TMEM74 Transmembrane protein 74, Homo sapiens

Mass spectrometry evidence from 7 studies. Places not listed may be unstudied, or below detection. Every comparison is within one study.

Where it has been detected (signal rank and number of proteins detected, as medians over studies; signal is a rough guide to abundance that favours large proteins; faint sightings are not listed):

- heart — #1900 of 4200 (1 study)
- COR-L24 cells — #4000 of 8500 (1 study)
- Merkel cell carcinoma xenograft tumor (Homo sapiens with Mus musculus) — #7000 of 11000 (1 study)

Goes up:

- human KOLF2.1J iPSCs differentiated into neurons in culture | day 10 of neuronal differentiation vs undifferentiated iPSCs | quantified only in day 10 (n=5)

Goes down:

- human HEK cells with inducible His-tagged SPG7 | doxycycline-induced SPG7 E409Q vs uninduced (DMSO) | 2.9-fold (n=5)
- human WaGa Merkel cell carcinoma cells | TA shRNA knockdown vs no knockdown, both with doxycycline for 9 days | quantified only in control (n=3)

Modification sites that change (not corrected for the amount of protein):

- S127 phosphorylation (Q96NL1): human pluripotent stem cells differentiating into cerebral organoids | 1 day vs 0 min of differentiation | 2.1-fold higher (n=4)
- S127 phosphorylation (Q96NL1): human pluripotent stem cells differentiating into cerebral organoids | 4 days vs 0 min of differentiation | 4-fold higher (n=4)